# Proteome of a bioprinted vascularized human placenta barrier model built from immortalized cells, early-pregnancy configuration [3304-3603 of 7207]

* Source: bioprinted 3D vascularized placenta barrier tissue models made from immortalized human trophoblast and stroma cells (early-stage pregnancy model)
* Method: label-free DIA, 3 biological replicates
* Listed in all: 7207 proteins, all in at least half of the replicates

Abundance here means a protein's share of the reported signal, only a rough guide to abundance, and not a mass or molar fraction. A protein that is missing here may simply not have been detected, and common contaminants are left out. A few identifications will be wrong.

gene,abundance (ppm)
LIPA,24
NFXL1,24
RBBP9,24
MOB3A,24
CYBA,24
BAG2,24
ALG6,24
SERINC1,24
KAT2A,24
TRAPPC9,24
NISCH,24
TRADD,23
ANKHD1,23
TMEM41A,23
RABGGTB,23
VWA5A,23
MTA3,23
BCL2L1,23
ABHD16A,23
NIP7,23
PRIM1,23
TBC1D2B,23
PHKB,23
OCIAD2,23
CFH,23
SCAMP1,23
PRKAB1,23
ELMO2,23
PPP4R3B,23
TIMP3,23
NIBAN1,23
ITPR1,23
SOAT1,23
SLC4A7,23
XPO6,23
MAP3K4,23
ZGPAT,23
ALDH4A1,23
EIF2D,23
WDR75,23
TFAM,23
BCKDHB,23
PFDN2,23
NAV2,23
ALDH1L2,23
RNF2,23
APOL2,23
ELMO1,23
GOSR2,23
RAP1GAP,23
GGPS1,23
FUS,23
C4A,23
NOCT,23
STAMBP,23
NUDT1,23
TRAPPC12,23
CASP1,23
RABGEF1,23
ATP13A3,23
NAV1,23
AHCTF1,23
AFAP1,23
AGPAT2,23
MRPL11,23
MTA1,23
MTM1,23
ANKRD17,23
NUDCD3,23
CRLF3,23
MEPCE,23
RGPD5,23
ATG5,23
JMJD6,23
RBM28,23
ALOX5,23
FUNDC2,23
STX6,23
COPS8,23
ARFIP1,23
IK,23
NDUFA11,23
EWSR1,23
MICAL1,23
TP53I11,23
ATG16L1,22
MTMR9,22
RFTN1,22
TBC1D22A,22
PDCL3,22
ADAM8,22
DNASE2,22
STX3,22
UTP4,22
PANX1,22
SPG21,22
MRPL44,22
CANT1,22
L3HYPDH,22
DPCD,22
INPP5B,22
DCUN1D5,22
CA2,22
LRRC8C,22
SNX27,22
PSMG3,22
SCRN2,22
BDH2,22
LRWD1,22
MIPEP,22
MED24,22
FECH,22
PPP3CB,22
AKAP1,22
ABCB8,22
PDAP1,22
PKP1,22
LGMN,22
CCNE1,22
DNAAF10,22
PDE5A,22
MAP2K3,22
PPIC,22
GSK3A,22
CDKAL1,22
GLCE,22
AUH,22
ANAPC4,22
ADAMTS4,22
GPD1L,22
MARCHF5,22
SAMD9,22
ATAD3B,22
RMC1,22
KIFC1,22
STX17,22
ABCB10,22
PLSCR3,22
PTGR2,22
PM20D2,22
ARHGEF5,22
TMUB1,22
GNB4,22
AP1G2,22
ASH2L,22
PRIM2,22
EI24,22
ELMO3,21
NELFE,21
RAB11FIP5,21
OVCA2,21
NT5C3A,21
MSH3,21
DAAM1,21
CYGB,21
NRAS,21
USP48,21
APBB2,21
LZTFL1,21
TAGLN,21
TCEA1,21
KIFAP3,21
ARHGAP10,21
ARHGEF28,21
THOC6,21
SPECC1L,21
OPTN,21
HINT2,21
S100A4,21
LRRFIP1,21
GTF2A2,21
VPS28,21
ORC5,21
MRPS35,21
GLA,21
SKP2,21
CDK6,21
L2HGDH,21
TSPAN13,21
PRKRA,21
SMARCC2,21
ALYREF,21
ANAPC2,21
NEXN,21
SF1,21
ACADS,21
HABP2,21
MTIF2,21
SPC25,21
DCAF8,21
SHANK3,21
LPAR1,21
DDAH2,21
HEBP1,21
CP,21
GRWD1,21
PADI2,21
CDK17,21
EMC6,21
CNOT10,21
MARK2,21
TNS3,21
DHPS,21
GGCX,21
ORC3,21
EDC3,21
RAPGEF1,21
LDAH,21
POLA1,21
ZNF207,21
HTRA1,21
COPS7B,21
LAMTOR2,21
SPINT2,21
BCKDHA,21
MRS2,21
LAMTOR3,21
NUDCD2,21
YIF1B,21
PAAF1,21
SH2D3C,20
PDXP,20
PTPRB,20
RPS27L,20
SPNS1,20
RABGAP1L,20
CTIF,20
EXOSC1,20
TCOF1,20
AVL9,20
EMILIN2,20
TGFBR2,20
SAP18,20
PPP3R1,20
SMN1,20
PCYOX1L,20
YIPF5,20
CDV3,20
TGFB1,20
NKRF,20
NAPG,20
PIP4K2A,20
LPCAT1,20
PANK2,20
GUSB,20
RAB6D,20
SCAF4,20
GSTZ1,20
SGPL1,20
PNPLA8,20
ARL8A,20
GABPA,20
OTUD4,20
ABI1,20
ROMO1,20
GFM2,20
TRAPPC6B,20
OPA3,20
YTHDF2,20
ALG11,20
ACBD5,20
STAG2,20
CTHRC1,20
OSBPL10,20
PRC1,20
DUS2,20
MALT1,20
ACSF3,20
ALG9,20
TK2,20
MOB2,20
RTF2,20
PEF1,20
STAM,20
BPHL,20
SPG11,20
MRPS31,20
GCDH,20
TSPAN3,20
FIS1,20
SASH1,20
SLC35F6,20
METTL14,20
EXOSC5,20
TOM1,20
EPS8L1,20
ATP11B,20
ERCC3,20
FUT3,20
DPAGT1,20
EIF4E2,19
SPAST,19
ASCC1,19
IGSF3,19
MYLK,19
ARMC10,19
RPTOR,19
CHD1L,19
GSR,19
BCKDK,19